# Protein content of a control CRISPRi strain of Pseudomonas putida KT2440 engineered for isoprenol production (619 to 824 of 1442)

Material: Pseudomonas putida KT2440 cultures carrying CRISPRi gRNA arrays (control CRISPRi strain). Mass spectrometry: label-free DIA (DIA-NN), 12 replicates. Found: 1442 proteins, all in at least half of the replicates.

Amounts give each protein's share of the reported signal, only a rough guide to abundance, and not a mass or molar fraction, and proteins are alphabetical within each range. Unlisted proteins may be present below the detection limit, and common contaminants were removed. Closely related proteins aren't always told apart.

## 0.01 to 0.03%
algC (Phosphomannomutase/phosphoglucomutase); amgK (N-acetylmuramate/N-acetylglucosamine kinase); argA (Amino-acid acetyltransferase); argF (Ornithine carbamoyltransferase); aroE (Shikimate dehydrogenase (NADP(+))); astA-I (Arginine N-succinyltransferase, subunit beta); astD (N-succinylglutamate 5-semialdehyde dehydrogenase); atpB (ATP synthase subunit a); bamE (Outer membrane protein assembly factor BamE); bkdB (Dihydrolipoamide acetyltransferase component of pyruvate dehydrogenase complex); ccoN-II (cytochrome-c oxidase); cheA (Chemotaxis protein CheA); cheR2 (Chemotaxis protein methyltransferase Cher2); clpV (Protein ClpV1); cmpX (Small-conductance mechanosensitive channel); codA (Cytosine deaminase / isoguanine deaminase); cpsG (phosphomannomutase); cra (Catabolite repressor-activator, DNA-binding transcriptional dual regulator).
cspA-I (Major cold shock protein); cysG (Siroheme synthase); cysH (Adenosine 5'-phosphosulfate reductase); dacB (D-alanyl-D-alanine carboxypeptidase); def1 (Peptide deformylase 1); dfp (Coenzyme A biosynthesis bifunctional protein CoaBC); dppA-III (Dipeptide ABC transporter-periplasmic binding protein); elbB (Glyoxalase); era (GTPase Era); eutC (Ethanolamine ammonia-lyase small subunit); fadA (3-ketoacyl-CoA thiolase); fdoG (Formate dehydrogenase-O major subunit); fkpB (Peptidyl-prolyl cis-trans isomerase); fmt (Methionyl-tRNA formyltransferase); fnrA (DNA-binding transcriptional dual regulator); folE1 (GTP cyclohydrolase 1 1); fpr-II (Flavodoxin/ferredoxin--NADP reductase); fumC (Fumarate hydratase class II).
gcd (Quinoprotein glucose dehydrogenase); glmS (Glutamine--fructose-6-phosphate aminotransferase [isomerizing]); glnD (Bifunctional uridylyltransferase/uridylyl-removing enzyme); glnE (Bifunctional glutamine synthetase adenylyltransferase/adenylyl-removing enzyme); glnL (Sensory histidine kinase/phosphatase NtrB); gloA (Lactoylglutathione lyase); glpE (Thiosulfate sulfurtransferase GlpE); glpK (Glycerol kinase); gltJ (Glutamate / aspartate ABC transporter-permease subunit); gltR-II (DNA-binding response regulator); gmhA (Phosphoheptose isomerase); gor (Glutathione reductase); gshB (Glutathione synthetase); hemC (Porphobilinogen deaminase); hemE (Uroporphyrinogen decarboxylase); hexR (HTH-type transcriptional regulator HexR); hflX (GTPase HflX); hisB (Imidazoleglycerol-phosphate dehydratase).
hisF (Imidazole glycerol phosphate synthase subunit HisF); hsdM (site-specific DNA-methyltransferase (adenine-specific)); ihfA (Integration host factor subunit alpha); iscX (Donor of Fe2+ and regulator of cysteine desulfurase activity); ispH (4-hydroxy-3-methylbut-2-enyl diphosphate reductase); kauB (4-guanidinobutyraldehyde dehydrogenase); kdsA2 (2-dehydro-3-deoxyphosphooctonate aldolase 2); lepB (Signal peptidase I); ligA (DNA ligase); lnt (Apolipoprotein N-acyltransferase); lpxA (Acyl-[acyl-carrier-protein]--UDP-N-acetylglucosamine O-acyltransferase); mmsA-I (methylmalonate-semialdehyde dehydrogenase (CoA acylating)); mpl (UDP-N-acetylmuramate--L-alanyl-gamma-D-glutamyl-meso-2,6-diaminoheptandioate ligase); msrA (Peptide methionine sulfoxide reductase MsrA); mucB (Sigma factor AlgU regulatory protein MucB); murC (UDP-N-acetylmuramate--L-alanine ligase); murD (UDP-N-acetylmuramoylalanine--D-glutamate ligase); murE (UDP-N-acetylmuramoyl-L-alanyl-D-glutamate--2,6-diaminopimelate ligase).
nfuA (Fe/S biogenesis protein NfuA); nspC (Carboxynorspermidine/carboxyspermidine decarboxylase); nuoE (NADH-quinone oxidoreductase subunit E); nuoH (NADH-quinone oxidoreductase subunit H); oxyR (Hydrogen peroxide-inducible genes activator); parB (Probable chromosome-partitioning protein ParB); pcaD (3-oxoadipate enol-lactonase 2); petA (Ubiquinol-cytochrome c reductase iron-sulfur subunit); phoQ (histidine kinase); pitB (Phosphate transporter); plpB (NLPA lipoprotein); ppiA (Peptidyl-prolyl cis-trans isomerase); ppnP (Pyrimidine/purine nucleoside phosphorylase); ppx (Exopolyphosphatase); PP_0018 (TIGR04255 family protein); PP_0188 (Uroporphyrin-III C-methyltransferase); PP_0228 (serine O-acetyltransferase); PP_0235 (Peroxidase).
PP_0287 (AsmA domain-containing protein); PP_0346 (Heptose kinase WapQ); PP_0375 (Prolyl oligopeptidase family protein); PP_0584 (Methyl-accepting chemotaxis transducer); PP_0592 (Oxidoreductase, short chain dehydrogenase/reductase family); PP_0768 (Response regulator/TPR domain protein); PP_0797 (DUF2383 domain-containing protein); PP_0914 (GGDEF domain protein); PP_0973 (Nucleoid-associated protein PP_0973); PP_0998 (DUF5064 domain-containing protein); PP_1113 (cysteine synthase); PP_1322 (Lipoprotein); PP_1347 (Glutathione S-transferase family protein); PP_1423 (Aminomethyltransferase folate-binding domain-containing protein); PP_1476 (YaeQ family protein); PP_1646 (Thioredoxin); PP_1752 (Polyphosphate kinase-2-related domain-containing protein); PP_1789 (Hydrolase, haloacid dehalogenase-like family).
PP_1826 (Hydrolase, isochorismatase family); PP_1845 (Enoyl-CoA hydratase/isomerase family protein); PP_1876 (ATP/GTP-binding protein of the AAA+ family); PP_1908 (Peptidase); PP_1910 (Large ribosomal RNA subunit accumulation protein YceD); PP_2132 (Universal stress protein); PP_2189 (DUF883 domain-containing protein); PP_2217 (Enoyl-CoA hydratase); PP_2220 (C4-type zinc finger protein, DksA/TraR family); PP_2292 (Apea-like HEPN domain-containing protein); PP_2355 (Response regulator receiver protein); PP_2364 (Peptidase M14 carboxypeptidase A domain-containing protein); PP_2370 (DUF934 domain-containing protein); PP_2396 (DUF4174 domain-containing protein); PP_2528 (O-acetylhomoserine (Thiol)-lyase); PP_2663 (GfdT protein); PP_2664 (histidine kinase); PP_2685 (Peptidase).
PP_2867 (Pyridine nucleotide-disulphide oxidoreductase family protein); PP_3019 (Carbon-nitrogen hydrolase family protein); PP_3248 (Dyp-type peroxidase family protein); PP_3382 (Gluconate 2-dehydrogenase cytochrome c subunit); PP_3384 (Gluconate 2-dehydrogenase gamma subunit); PP_3742 (Glutathione S-transferase family protein); PP_3909 (Uncharacterized protein); PP_4104 (Glutathione S-transferase family protein); PP_4310 (Hydantoin racemase); PP_4316 (D-isomer specific 2-hydroxyacid dehydrogenase family protein); PP_4448 (Helicase HerA central domain-containing protein); PP_4476 (Topoisomerase II); PP_4563 (S1 motif domain-containing protein); PP_4588 (Oxidoreductase (Nitroreductase family)); PP_4628 (Flavodoxin-like domain-containing protein); PP_4682 (Uncharacterized protein); PP_4696 (Nitrogen regulation protein NR(I)); PP_4707 (OsmY-related protein).
PP_4802 (UPF0250 protein PP_4802); PP_4888 (Methyl-accepting chemotaxis transducer); PP_4911 (ABC-type transport auxiliary lipoprotein component domain-containing protein); PP_4969 (DUF1090 domain-containing protein); PP_4975 (Long-chain acyl-CoA thioester hydrolase family protein); PP_5055 (Sulfurtransferase); PP_5267 (Cytochrome c5); PP_5292 (Catabolite repression control protein); PP_5295 (YicC family protein); PP_5304 (Lipoprotein); PP_5311 (Signal transduction protein); PP_5365 (Fatty acid methyltransferase); PP_5550 (DUF4325 domain-containing protein); pqqD1 (PqqA binding protein 1); ptxB (Phosphonate transport system-binding protein); ptxS (HTH-type transcriptional regulator PtxS); putA (Bifunctional protein PutA); pyrF (Orotidine 5'-phosphate decarboxylase).
pyrR (Pyrimidine operon regulatory protein/uracil phosphoribosyltransferase); qor-I (Quinone oxidoreductase); rbfA (Ribosome-binding factor A); rbsB (Ribose ABC transporter, periplasmic ribose-binding subunit); rfbC (dTDP-4-dehydrorhamnose 3,5-epimerase); rhdA (Sulfurtransferase); rimO (Ribosomal protein uS12 methylthiotransferase RimO); rlmI (Ribosomal RNA large subunit methyltransferase I); rlmL (Ribosomal RNA large subunit methyltransferase K/L); rluD (Pseudouridine synthase); rng (Endoribonuclease G (RNAse G)); rpiA (Ribose-5-phosphate isomerase A); rpoN (RNA polymerase sigma-54 factor); rpoS (RNA polymerase sigma factor RpoS); rsmI (Ribosomal RNA small subunit methyltransferase I); sdhC (Succinate dehydrogenase cytochrome b556 subunit); secF (Protein-export membrane protein SecF); spuF (Spermidine/putrescine import ATP-binding protein PotA).
tgt (Queuine tRNA-ribosyltransferase); thiD (Phosphomethylpyrimidine kinase); thiG (Thiazole synthase); thrB (Homoserine kinase); tpiA (Triosephosphate isomerase); truB (tRNA pseudouridine synthase B); ttgB (Probable efflux pump membrane transporter TtgB); ubiD (3-octaprenyl-4-hydroxybenzoate carboxy-lyase); ubiE (Ubiquinone/menaquinone biosynthesis C-methyltransferase UbiE); upp (Uracil phosphoribosyltransferase); ureG (Urease accessory protein UreG); uvrA (UvrABC system protein A); uvrB (UvrABC system protein B); xpt (Xanthine phosphoribosyltransferase); ycgM (Isomerase/hydrolase); ydfG (3-hydroxy acid dehydrogenase, NADP-dependent / malonic semialdehyde reductase); yehX (Quaternary amine transport ATP-binding protein); yhdZ (Amino acid ABC transporter-ATP-binding subunit).
yhfA (OsmC family protein); yjiY (Transporter); zinU (P-loop guanosine triphosphatase-dependent zinc chaperone).

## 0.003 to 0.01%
lipA (Lipoyl synthase); PP_1057 (Transcriptional regulator, PadR family); PP_2380 (Transporter); PP_4562 (Uncharacterized protein); rsmH (Ribosomal RNA small subunit methyltransferase H).